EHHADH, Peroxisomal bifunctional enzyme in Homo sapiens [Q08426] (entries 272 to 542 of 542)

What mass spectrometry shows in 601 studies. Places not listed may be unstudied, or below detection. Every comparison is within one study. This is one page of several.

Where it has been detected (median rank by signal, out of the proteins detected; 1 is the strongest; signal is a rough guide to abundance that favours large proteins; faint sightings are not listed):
HFF-1 cells	no. 3600 of 7200 (2 studies, 3100 to 4200)
RH36 cells	no. 2800 of 4300 (1 study)
TEX cells	no. 3600 of 6800 (1 study)
JJN-3 cells	no. 4000 of 8400 (1 study)
Ewing sarcoma xenograft tumors (Homo sapiens with Mus musculus)	no. 3200 of 5600 (1 study)
bronchial epithelial cells (Homo sapiens with Severe acute respiratory syndrome coronavirus 2)	no. 3200 of 5400 (1 study)
CD34+ bone marrow cells	no. 2800 of 4100 (1 study)
HaCaT cells	no. 4000 of 8400 (3 studies, 3500 to 4700)
SKM-1 cells	no. 3400 of 6000 (1 study)
RKO cells	no. 3700 of 7300 (3 studies, 3400 to 5200)
peripheral blood leukocytes	no. 2800 of 4100 (1 study)
head and neck squamous cell carcinoma tumor	no. 4200 of 9200 (1 study)
liver endothelial cells	no. 4000 of 8400 (1 study)
HaCaT cells (Homo sapiens with Human alphaherpesvirus 1)	no. 3400 of 5800 (1 study)
KG-1a cells	no. 3400 of 6000 (1 study)
vertebra	no. 3400 of 5700 (1 study)
BT-474 cells	no. 3300 of 5600 (1 study)
iPSC-derived retinal pigment epithelium	no. 3900 of 7600 (1 study)
NCI-H1568 cells	no. 3800 of 7200 (1 study)
LM2 cells	no. 3800 of 7400 (1 study)
placenta barrier model	no. 3700 of 7000 (1 study)
NCI-H929 cells	no. 4100 of 8500 (1 study)
bladder cancer cell lines	no. 3100 of 4900 (1 study)
A375 cells	no. 4000 of 8100 (3 studies, 3000 to 4500)
LX-2 cells	no. 3800 of 7300 (2 studies, 3100 to 4600)
A549 cells (Homo sapiens with Human adenovirus C serotype 5)	no. 3400 of 5600 (1 study)
DU145 cells	no. 3600 of 6200 (2 studies, 3400 to 3800)
SaOS-2 cells	no. 3800 of 7000 (1 study)
osteoblasts	no. 3800 of 7100 (1 study)
lung microvascular endothelial cells	no. 3100 of 4600 (1 study)
retinal pigment epithelium	no. 3900 of 7100 (1 study)
HT-1080 cells	no. 4200 of 8500 (2 studies, 3400 to 5100)
MDA-MB-231 cells	no. 3900 of 7300 (8 studies, middle half 2700 to 5100)
dermal lymphatic endothelial cells	no. 3100 of 4600 (1 study)
HPAF-II cells	no. 3200 of 4900 (1 study)
Hep3B2.1-7 cells	no. 3700 of 6600 (1 study)
bone marrow mesenchymal stem cells	no. 3900 of 7100 (1 study)
peripheral blood leukemia cells	no. 3500 of 5600 (3 studies, 3400 to 3500)
EA.hy926 cells	no. 4100 of 7900 (2 studies)
endothelial colony forming cells	no. 4200 of 8300 (1 study)
SK-N-SH cells (Homo sapiens with Severe acute respiratory syndrome coronavirus 2)	no. 3200 of 4600 (1 study)
OE33 cells	no. 3500 of 5500 (1 study)
blood outgrowth endothelial cells	no. 4300 of 8300 (1 study)
PANC-1 cells	no. 4000 of 7200 (4 studies, 2600 to 5100)
ovarian tumor	no. 4000 of 7300 (3 studies, 3100 to 4700)
MCF-7 cells	no. 3900 of 6900 (13 studies, middle half 3100 to 4300)
iPSC-derived cardiac cells	no. 3900 of 6800 (1 study)
SNU-387 cells	no. 3800 of 6300 (2 studies, 3300 to 4300)
breast	no. 3900 of 6600 (2 studies, 3100 to 4700)
testis	no. 3700 of 5700 (1 study)
pelvis bone marrow	no. 3600 of 5500 (1 study)
induced pluripotent stem cells	no. 4300 of 8000 (3 studies, 4200 to 4900)
craniopharyngioma	no. 3500 of 5300 (1 study)
1BR3-hTERT cells	no. 4200 of 7400 (1 study)
vertebra bone marrow	no. 3600 of 5400 (1 study)
peripheral blood AML blasts	no. 3700 of 5500 (1 study)
HMC3 cells	no. 4400 of 8100 (2 studies, 4000 to 4900)
iPSC-derived astrocytes	no. 3900 of 6100 (2 studies, 3500 to 4200)
pelvis	no. 3700 of 5400 (1 study)
SW1990 cells	no. 4200 of 7000 (1 study)
MEG-01 cells	no. 4200 of 7300 (2 studies, 4000 to 4500)
U2OS cells	no. 4300 of 7600 (7 studies, 1600 to 5400)
HEK293T cells	no. 4200 of 7200 (13 studies, middle half 2700 to 4900)
Hs 578T cells	no. 3800 of 5600 (2 studies)
AC16 cells	no. 4100 of 6500 (2 studies, 4000 to 4300)
brain microvascular endothelial cells	no. 4100 of 6500 (2 studies, 3600 to 4600)
EGI-1 cells	no. 4000 of 5800 (1 study)
H1299 cells	no. 4500 of 7500 (2 studies, 4300 to 4700)
SH-SY5Y cells	no. 4800 of 8600 (8 studies, middle half 4400 to 5200)
MV4-11 cells	no. 4800 of 8400 (2 studies, 4700 to 4800)
iPSC-derived cardiomyocytes	no. 4000 of 6000 (1 study)
SET-2 cells	no. 4000 of 5900 (1 study)
BJ-5ta cells	no. 4200 of 6400 (1 study)
SW620 cells	no. 4300 of 6800 (3 studies, 3700 to 4500)
MDA-MB-468 cells	no. 4300 of 6700 (3 studies, 2500 to 4600)
microglia	no. 4500 of 7200 (1 study)
CD8+ CAR-T cells	no. 4200 of 6400 (1 study)
KG-1 cells	no. 4100 of 6000 (1 study)
SNU-423 cells	no. 4400 of 6600 (1 study)
IMR-90 cells	no. 4700 of 7500 (1 study)
cardiac endothelial cells	no. 5000 of 8400 (1 study)
trophectoderm-like cells	no. 5100 of 8600 (1 study)
lung endothelial cells	no. 5000 of 8500 (1 study)
H460 cells	no. 4400 of 6500 (1 study)
aortic endothelial cells	no. 5100 of 8600 (1 study)
articular chondrocytes	no. 4700 of 7200 (1 study)
NCI-H660 cells	no. 5400 of 9500 (1 study)
foreskin fibroblasts	no. 4700 of 7200 (1 study)
LPS141 cells	no. 5100 of 8200 (1 study)
kidney endothelial cells	no. 5200 of 8500 (1 study)
osteosarcoma cells	no. 4800 of 7100 (1 study)
NALM-6 cells	no. 5100 of 8100 (1 study)
lentoid bodies	no. 5400 of 8700 (1 study)
HEK293 Flp-In cells	no. 5300 of 8400 (1 study)
embryonic stem cells	no. 5500 of 8900 (1 study)
Merkel cell carcinoma xenograft tumor (Homo sapiens with Mus musculus)	no. 6000 of 11000 (1 study)
SK-MEL-2 cells	no. 5300 of 8000 (1 study)
lymphoma cell lines	no. 5700 of 9100 (1 study)
HUVEC	no. 5500 of 8500 (3 studies, 3000 to 5700)
NCI-H1975 cells	no. 5400 of 7900 (1 study)
brain endothelial cells	no. 5900 of 8500 (1 study)
Mast97 cells	no. 6000 of 8700 (1 study)

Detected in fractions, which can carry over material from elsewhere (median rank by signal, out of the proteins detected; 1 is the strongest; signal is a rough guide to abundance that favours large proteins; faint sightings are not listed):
retinal pigment epithelium, mitochondria-enriched fraction	no. 20 of 4100 (1 study)
liver, low-speed pellet	no. 22 of 3600 (1 study)
liver, microsomes	no. 63 of 3800 (1 study)
kidney tubulointerstitium, extracellular matrix-enriched fraction	no. 81 of 1500 (1 study)
kidney tubulointerstitium, cellular fraction	no. 120 of 2000 (1 study)
glomerulus, cellular fraction	no. 140 of 2300 (1 study)
glomerulus, extracellular matrix-enriched fraction	no. 98 of 1100 (1 study)
liver, RIPA-soluble fraction	no. 170 of 2200 (1 study)
PC-3 cells, membranes	no. 370 of 4600 (1 study)
liver, RIPA-insoluble fraction	no. 220 of 1600 (1 study)
liver, mitochondria	no. 140 of 480 (1 study)
liver, S9 fraction	no. 230 of 850 (1 study)
HepG2 cells, mitochondria	no. 370 of 1700 (1 study)
adipocytes, mitochondria	no. 420 of 2000 (1 study)
N/TERT keratinocytes, cell surface	no. 690 of 2800 (1 study)
Caco-2 cells, membranes	no. 700 of 2600 (1 study)
K562 cells, lysosomal insoluble fraction	no. 840 of 3600 (1 study)
K562 cells, mitochondria	no. 800 of 3100 (1 study)

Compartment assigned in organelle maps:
peroxisome	U2OS cells, Flp-In 293 cells, MRC-5 cells, fibroblasts, liver, HEK293 cells, SGBS adipocytes, THP-1 cells, CFBE41o- cells

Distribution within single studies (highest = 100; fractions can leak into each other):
kidney cancer cell lines 100, pleura cancer cell lines 95, upper aerodigestive tract cancer cell lines 93, liver cancer cell lines 84, down to prostate cancer cell lines 22
HCC1937 cells 100, HCC70 cells 52, SK-BR-3 cells 51, MCF7 cells 39, down to HCC1954 cells 20
T47D cells 100, HCC1419 cells 69, HCC38 cells 57, HCC1143 cells 42, down to CAL-51 cells 23
HCC1937 cells 100, MDA-MB-231 cells 38, HCC1599 cells 27, MDA-MB-468 cells 26, down to MDA-MB-453 cells 18
hepatocytes 100, Kupffer cells 11, hepatic stellate cells 1, liver sinusoidal endothelial cells 1
foreskin fibroblasts 100, embryonic stem cells 27, embryoid bodies 26
MM1 cells 100, THP-1 cells 54, MOLM-13 cells 39, SIG-M5 cells 38, down to PLB-985 cells 3
G-361 cells 100, SK-MEL-3 cells 79, RPMI-7951 cells 64, SK-MEL-1 cells 55, down to A375 cells 36
COG-LL-402h cells 100, COG-LL-317 cells 71, NALM-16 cells 65, KARPAS-45 cells 64, down to MOLT-14 cells 6
KYSE-270 cells 100, SU.86.86 cells 64, COR-L24 cells 24
HUVEC 100, iPSC-derived endothelial cells 80, induced pluripotent stem cells 24
CAL-33 cells 100, SK-N-AS cells 81, HEK293T cells 34
adipocytes 100, white adipose tissue 85, stromal vascular fraction 46
HepG2 cells 100, HuH-6 cells 62, Huh7 cells 59, Hep3B cells 34, down to HLF cells 3
A431 cells 100, LPS141 cells 29, SK-MEL-2 cells 26, NCI-H1975 cells 23, down to SK-MEL-147 cells 6
HPAC cells 100, AsPC-1 cells 68, Panc 10.05 cells 64, MIA PaCa-2 cells 45, down to SW1990 cells 22
HepG2 cells 100, A549 cells 11, HEK293 cells 10, K562 cells 8, down to LNCaP cells 1
HepG2 cells 100, Huh-6 cells 62, Huh7 cells 59, Hep3B cells 34, down to HLF cells 3
NOMO-1 cells 100, MOLM-16 cells 53, K562 cells 21
fractions of HEK293T cells: REEP5-positive ER membrane vesicles 100, microsomes 45, whole 19
fractions of HEK293T cells: SEC61b-positive ER membrane vesicles 100, microsomes 51, whole 22

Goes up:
gefitinib (48 h) vs untreated, both with control siRNA, in human A431 epidermoid carcinoma cells: 1.4× (n=3)
bleomycin (60 ug/mL, 72 h) vs DMSO control, in human A549 lung adenocarcinoma cells: 1.5× (n=5)
adrenocortical tumour vs normal adrenal tissue, in adrenal gland tissue from children: 1.5× (n=32)
EBV infection (7 days) vs uninfected, in primary B cells isolated from human peripheral blood and cultured: 1.6× (n=3)
EBV infection (14 days) vs uninfected, in primary B cells isolated from human peripheral blood and cultured: 2.1× (n=3)
EBV infection (28 days) vs uninfected, in primary B cells isolated from human peripheral blood and cultured: 2.3× (n=3)
adipogenic differentiation (14 days) vs undifferentiated, in human bone marrow-derived mesenchymal stromal cells expanded in culture: 3.1× (n=5)
differentiated cells vs stem cells, in differentiated epithelial cells of human colon organoids grown in vitro vs stem cells of human colon organoids grown in vitro: 2× (n=3)
goblet cells vs stem cells, in goblet cells of human colon organoids grown in vitro vs stem cells of human colon organoids grown in vitro: 1.5× (n=3)
p62 knockdown vs control shRNA, in cultured human cancer cells carrying mutant p53 R273H: 1.6× (n=2)
p53 and p62 double knockdown vs control shRNA, in cultured human cancer cells carrying mutant p53 R273H: 1.7× (n=2)
STM METTL3 inhibitor vs DMSO, in cultured human cells: 1.4× (n=4)
rosiglitazone vs solvent control, in adipocytes differentiated in culture from stromal vascular fraction cells of human subcutaneous adipose tissue: 7× (n=7)
neoplastic parenchyma vs histologically healthy acinar parenchyma, in microdissected parenchymal regions of pancreas from pancreatic ductal adenocarcinoma patients: 2.6× (n=9)
STIL vs FOXJ1-negative epithelium, in laser-microdissected epithelial cells from human fallopian tube lesions and high-grade serous carcinoma: 1.8× (n=8)
HSV-1 infection 72 h vs 0 h, in human gingival fibroblasts cultured in vitro: 1.5× (n=3)
MRPS27 knockout vs wild type, in human HEK293 cells: 1.6× (n=4)
replicative senescent vs proliferative, in NP-40-insoluble fraction of human IMR90 lung fibroblasts: 1.6× (n=4)
replicative senescent vs proliferative, in NP-40-soluble fraction of human IMR90 lung fibroblasts: 1.6× (n=4)
replicative senescent vs proliferative, both ATP-supplemented, in NP-40-soluble fraction of human IMR90 lung fibroblasts: 1.7× (n=4)
replicative senescent vs proliferative, in total lysate of human IMR90 lung fibroblasts: 1.5× (n=4)
replicative senescence vs proliferative cells, in human IMR90 lung fibroblasts: 1.6× (n=4)
replicative senescence vs proliferative, in human IMR90 lung fibroblasts: 1.6× (n=4)
replicative senescence vs proliferative, both treated with 8 uM Bortezomib for 4 h, in human IMR90 lung fibroblasts: 1.6× (n=4)
induced hepatocytes vs iPSCs, both control, in induced hepatocytes differentiated from human iPSCs in culture vs human induced pluripotent stem cells: 12× (n=5)
day 1 vs day 0 of neuronal differentiation, in H9 human embryonic stem cells differentiating into induced neurons by NGN2 induction: 2.4× (n=2)
day 2 vs day 0 of neuronal differentiation, in H9 human embryonic stem cells differentiating into induced neurons by NGN2 induction: 3.3× (n=2)
day 4 vs day 0 of neuronal differentiation, in H9 human embryonic stem cells differentiating into induced neurons by NGN2 induction: 2.3× (n=2)
day 6 vs day 0 of neuronal differentiation, in H9 human embryonic stem cells differentiating into induced neurons by NGN2 induction: 1.9× (n=2); this study has 2 more such comparisons
iPSC-derived endothelial cells (day 21) vs undifferentiated iPSCs, in human iPSC-derived endothelial cells vs human induced pluripotent stem cells: 3.5× (n=3)
passage 0 vs day 17 of differentiation, in human induced pluripotent stem cells differentiated into keratinocytes in culture: 1.7× (n=5)
day 4 of differentiation vs day 0 iPSCs, in human Ff-I01 iPSCs differentiated into hepatocyte-like cells in 2D culture: 5× (n=2)
day 7 of differentiation vs day 0 iPSCs, in human Ff-I01 iPSCs differentiated into hepatocyte-like cells in 2D culture: 7.8× (n=3)
day 9 of differentiation vs day 0 iPSCs, in human Ff-I01 iPSCs differentiated into hepatocyte-like cells in 2D culture: 4.7× (n=3)
day 11 of differentiation vs day 0 iPSCs, in human Ff-I01 iPSCs differentiated into hepatocyte-like cells in 2D culture: 7.3× (n=3); this study has 3 more such comparisons
basal-out suspension culture vs Matrigel culture, both in differentiation medium for 6 days, in human jejunal enteroids derived from adult stem cells: 1.8× (n=4)
apical-out suspension culture vs Matrigel culture, both in differentiation medium for 6 days, in human jejunal enteroids derived from adult stem cells: 2.4× (n=4)
pitavastatin (24 h) vs DMSO, in BRAF-inhibitor resistant cells, in human K029A melanoma cells: 1.3× (n=3)
pitavastatin (24 h) vs DMSO, in LacZ-expressing cells, in chronically BRAF-inhibitor adapted human K029A melanoma cells: 1.3× (n=3)
ATP6V1E1 knockdown vs non-targeting control, in lysosomes isolated by Lyso-IP from human K562 CRISPRi cells (total lysosomal extract): 1.4× (n=3)
hepatocellular carcinoma vs intrahepatic cholangiocarcinoma on normal liver, in fresh-frozen tumour tissue from patients with liver or bile duct cancers: 14× (n=6)
palbociclib (7 days) vs DMSO, in serum-containing medium, in human MDA-MB-231 breast cancer cells: 1.9× (n=2)
palbociclib (7 days) vs DMSO, serum-free medium for the last 24 h, in human MDA-MB-231 breast cancer cells: 1.7× (n=3)
DOT1L inhibitor plus EZH2 inhibitor vs DMSO, in human OCI-Ly18 diffuse large B cell lymphoma cells: 1.5× (n=4)
RMC-7977 (168 h) vs DMSO, in human PANC-1 pancreatic cancer cells: 2.1× (n=3)
pancreatic ductal adenocarcinoma vs normal, in formalin-fixed paraffin-embedded pancreas tissue from people: 2.4× (n=9)
day 59 duct-like organoids vs day 13 pancreatic progenitors, in pancreatic cells differentiated in vitro from human embryonic stem cell line HUES8: 1.4× (n=3)
5 uM brequinar (24 h) vs DMSO, in human PaTu-8902 pancreatic cancer cells: 1.3× (n=3)
500 nM brequinar (7 days) vs DMSO, in human PaTu-8902 pancreatic cancer cells: 1.6× (n=3)
5 uM brequinar (7 days) vs DMSO, in human PaTu-8902 pancreatic cancer cells: 2.1× (n=3)
5 uM brequinar (24 h) vs DMSO, in human PaTu-8988T pancreatic cancer cells: 1.6× (n=3)
compound T (48 h) vs DMSO, in human PC3 cells: 1.5× (n=3)
signet ring carcinoma cells vs non-cancerous epithelial cells, in laser-microdissected cells from formalin-fixed prostate tissue of a patient with signet ring cell carcinoma: 2.9× (n=3)
day 8 vs day 0 of neuronal induction, 2D culture, in human ReNcell neural stem cells differentiated into neurons: 1.9× (n=2)
day 18 vs day 0 of neuronal induction, 2D culture, in human ReNcell neural stem cells differentiated into neurons: 2× (n=2)
day 18 vs day 0 of neuronal induction, 3D culture, in human ReNcell neural stem cells differentiated into neurons: 1.4× (n=2)
palbociclib 6 days vs 2 days, in human RPE1 cells arrested in G1 with palbociclib: 1.3× (n=3)
palbociclib alone (enlarged) vs palbociclib plus Torin1 for 6 days, in human RPE1 cells arrested in G1 with palbociclib: 1.4× (n=3)
enlarged cells vs contact-inhibited cells, both in palbociclib for 6 days, in human RPE1 cells arrested in G1 with palbociclib: 1.4× (n=3)
rosiglitazone vs DMSO (8 days), in in vitro differentiated human SGBS adipocytes: 1.7× (n=3)
10 µM TBBPS vs DMSO (8 days), in in vitro differentiated human SGBS adipocytes: 1.8× (n=4)
10 µM TCBPS vs DMSO (8 days), in in vitro differentiated human SGBS adipocytes: 1.7× (n=4)
FT671 vs DMSO, undifferentiated, in human SH-SY5Y neuroblastoma cells: 2.7× (n=3)
retinoic acid in 10% FBS for 6 days vs undifferentiated, in human SH-SY5Y neuroblastoma cells: 1.8× (n=3)
differentiation for 10 days vs undifferentiated, wild type, in human SH-SY5Y neuroblastoma cells: 1.6× (n=3)
long-term endurance training vs untrained, in men, in vastus lateralis skeletal muscle of adult men: 1.3× (n=9)
long-term endurance training vs untrained, in women, in vastus lateralis skeletal muscle of adult women: 1.4× (n=8)
MVA infection (12 h) vs mock-infected (12 h), in PMA-differentiated human THP-1 macrophages: 1.6× (n=2)
MVA infection with cytosine arabinoside (12 h) vs mock-infected (12 h), in PMA-differentiated human THP-1 macrophages: 1.5× (n=2)
2% DMSO vs N2B27 medium without DMSO, in human naive pluripotent stem cells differentiated in 2D culture toward trophectoderm: 1.8×
aging vs control, in human WI-38 fibroblast cells: 2.2×

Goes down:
22Rv1 prostate cancer cells vs benign RWPE-1 cells, both in MEM, in human 22Rv1 prostate cancer cells vs human RWPE-1 benign prostate epithelial cells: quantified only in RWPE-1 MEM (n=3)
gemcitabine (20 nM, 24 h) vs untreated, in human A375 melanoma cells: 1.7× (n=3)
PR8 virus with NS1 F103/M106 infection vs mock, in human A549 cells: 1.5× (n=6)
SARS-CoV-2 infection vs mock, in primary human brain astrocytes cultured from healthy cortical tissue: 1.4× (n=3)
HIV-1 and SARS-CoV-2 co-infection vs mock, in primary human brain astrocytes cultured from healthy cortical tissue: 1.6× (n=3)
EBV infection (2 days) vs uninfected, in primary B cells isolated from human peripheral blood and cultured: 1.4× (n=3)
3D culture vs 2D culture, in human C3A hepatocellular carcinoma cells: 1.9× (n=3)
colorectal adenocarcinoma vs matched benign colonic mucosa, in colorectal adenocarcinoma tissue of colorectal cancer patients vs colonic mucosa of colorectal cancer patients: 2.6× (n=15)
embryoid bodies vs iPSCs, in embryoid bodies differentiated from human hi12 iPSCs vs human hi12 induced pluripotent stem cells: 1.9× (n=3)
orthochromatic stage vs polychromatophilic stage, in FACS-sorted erythroid cells from in vitro differentiation of human CD34+ hematopoietic stem and progenitor cells: 2× (n=4)
NDUFS2 knockout vs wild type, in human HEK293T cells: 1.5× (n=3)
high-dose deoxynivalenol vs DMSO vehicle, in differentiated human HepaRG hepatocyte-like cells: 1.9× (n=4)
iPSC 201B7 vs parental dermal fibroblasts, in human induced pluripotent stem cells 201B7 vs human dermal fibroblasts HDF1388 in culture: 5.2× (n=3)
Crohn's disease vs healthy control, in intestinal biopsies (ileum or colon) from newly diagnosed, treatment-naive patients and healthy controls: 2.4× (n=67)
chronic BRAF-inhibitor resistant vs parental, both DMSO-treated, in human K029A melanoma cells: 4.8× (n=3)
chromophobe renal cell carcinoma tumour vs adjacent healthy kidney tissue, in adjacent non-tumour kidney tissue from patients with chromophobe renal cell carcinoma: 55× (n=10)
hepatocellular carcinoma tumor vs adjacent non-tumor tissue, in liver tissue from patients with hepatocellular carcinoma: 2.2× (n=124)
hepatocellular carcinoma tumor vs matched adjacent non-tumor tissue, in liver tissue of hepatocellular carcinoma patients: 3× (n=8)
lymphocyte-rich hepatocellular carcinoma vs adjacent normal tissue, in formalin-fixed paraffin-embedded liver tissue from patients with hepatocellular carcinoma: 2.6× (n=13)
severe alcohol-related hepatitis vs healthy liver, in RIPA-soluble protein fraction of human liver tissue: 2.1× (n=11)
LNCaP prostate cancer cells vs benign RWPE-1 cells, both in MEM, in human LNCaP prostate cancer cells vs human RWPE-1 benign prostate epithelial cells: quantified only in RWPE-1 MEM (n=3)
tamoxifen-resistant (TAMR) vs parental, both serum-starved and unstimulated, in human MCF7 breast cancer cells: 1.7× (n=3)
IGF1 supplementation vs none, day 7 of differentiation, in primary human myotubes differentiated in culture from skeletal muscle myoblasts in serum-free medium: 2.2× (n=4)
IGF1 supplementation vs none, day 10 of differentiation, in primary human myotubes differentiated in culture from skeletal muscle myoblasts in serum-free medium: 3.3× (n=4)
day 10 vs day 1 of differentiation, with IGF1, in primary human myotubes differentiated in culture from skeletal muscle myoblasts in serum-free medium: 1.7× (n=4)
DNMT3L knockout vs wild type, in chromatin-enriched fraction of human H9 naive pluripotent stem cells: 1.9× (n=3)
radioresistant OE33R vs parental radiosensitive OE33P, in human OE33 oesophageal adenocarcinoma cells: 1.9× (n=4)
doxycycline-induced CDS2 knockout vs DMSO vehicle, in human OMM2.5 uveal melanoma cells expressing Cas9 with a doxycycline-inducible CDS2 sgRNA: 1.5× (n=3)
long-term zinc treatment vs untreated, in human PC-3 prostate cancer cells: 1.6× (n=3)
PC3 prostate cancer cells vs benign RWPE-1 cells, both in MEM, in human PC3 prostate cancer cells vs human RWPE-1 benign prostate epithelial cells: 1.5× (n=3)
differentiated vs undifferentiated, wild type, in human SH-SY5Y neuroblastoma cells: 2.4× (n=3)
CPSF6 knockdown vs non-silencing control, both at 37 °C, in human U-2 OS osteosarcoma cells: quantified only in control 37 °C (n=4)
CPSF6 knockdown vs non-silencing control, both at 39 °C, in human U-2 OS osteosarcoma cells: quantified only in control 39 °C (n=4)

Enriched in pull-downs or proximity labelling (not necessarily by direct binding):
with hydroxylamine vs without hydroxylamine, in acyl-biotin exchange pull-downs from human HEK293T cells: quantified only in with hydroxylamine (n=2)
MCP-BEL1-VP16x2 pull-down vs unfused MCP pull-down, in anti-FLAG pull-downs from human HEK293T cells expressing dCas9 and a CXCR4-targeting gRNA: quantified only in BEL1-VP16x2 (n=4)
MCP-VP16x2-BEL1 pull-down vs unfused MCP pull-down, in anti-FLAG pull-downs from human HEK293T cells expressing dCas9 and a CXCR4-targeting gRNA: quantified only in VP16x2-BEL1 (n=4)
ER-tag anti-HA IP vs control-tag IP, in human HEK293T cells expressing EMC3-mScarlet epitope-tag constructs: quantified only in ER IP (n=3)
AFG3L2 E408Q-His pull-down vs cells without His-tagged bait, in anti-His pull-downs from human HEK293T Flp-In T-REx cells after DSP cross-linking and digitonin lysis: 2.6× (n=4)
single-stranded DNA oligomer 035 pull-down vs beads only, in lysates of interferon-treated, differentiated HBV-replicating HepG2H1.3 cells, pulled down with streptavidin beads: 14× (n=4)

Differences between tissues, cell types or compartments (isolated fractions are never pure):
late vs early endosomes, infected without amphotericin B, in Homo sapiens A549 cells: 1.8× lower (n=3)
primary adipocytes vs stromal vascular fraction, in Homo sapiens: 2.2× higher (n=7)
blood outgrowth endothelial cells vs umbilical vein endothelial cells, both untreated, in Homo sapiens: 2.1× higher (n=3)
density fraction 7 (mitochondria-enriched EVs) vs fraction 4 (endo-lysosomal-enriched EVs), in extracellular vesicles isolated by density gradient from postmortem brain tissue of individuals with Alzheimer's disease: 2.4× higher (n=8)
nucleus vs cytosol, resting cells, in Homo sapiens CD4+ T cells: 2.7× higher (n=3)
membrane/organelle fraction vs cytosol, resting cells, in Homo sapiens CD4+ T cells: 1.8× higher (n=3)
foreskin fibroblasts vs H9 embryonic stem cells, in Homo sapiens: 3.5× higher (n=3)
foreskin fibroblasts vs HS980 embryonic stem cells, in Homo sapiens: 1.5× higher (n=3)
microsomes vs cell lysate, in human HEK293T cells expressing cleavable epitope-tagged REEP5: 2.4× higher (n=3)
hepatic stellate cells vs hepatocytes, in Homo sapiens: 140× lower (n=3)
HepG2 cells vs PH5CH hepatocytes, in Homo sapiens: 7.8× higher (n=3)
HUVECs vs iPSCs, in Homo sapiens: 4× higher (n=3)
KURAMOCHI vs CAOV3 cells, in Homo sapiens: 2.3× lower (n=6)
liver sinusoidal endothelial cells vs hepatocytes, in Homo sapiens: 350× lower (n=3)
nucleus vs cytosol, in human neural stem cells: 2.1× higher (n=4)
ductal organoids vs exocrine tissue, in Homo sapiens: 3.3× higher (n=2)
SCC-25 cells vs HSC-6 cells, in Homo sapiens: 7.2× higher (n=3)
whole adipose tissue vs stromal vascular fraction, in Homo sapiens: 1.9× higher (n=7)

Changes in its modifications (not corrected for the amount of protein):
S721 phosphorylation (Q08426): 10% serum (10 min) vs untreated, in human DLD-1 cells: 5.3× higher (n=4)